KRT7 – IF rod domain-containing protein, Gallus gallus

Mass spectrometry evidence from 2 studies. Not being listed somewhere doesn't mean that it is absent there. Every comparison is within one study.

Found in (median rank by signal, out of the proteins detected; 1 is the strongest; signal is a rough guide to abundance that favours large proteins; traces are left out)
- liver: no. 1100 of 5300 (1 study)

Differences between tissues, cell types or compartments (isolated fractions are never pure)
- migrasomes (collagen) vs cell body, in Gallus gallus embryo cells: 3.2× lower (n=3)
- migrasomes (trypsin) vs cell body, in Gallus gallus embryo cells: 3× lower (n=2)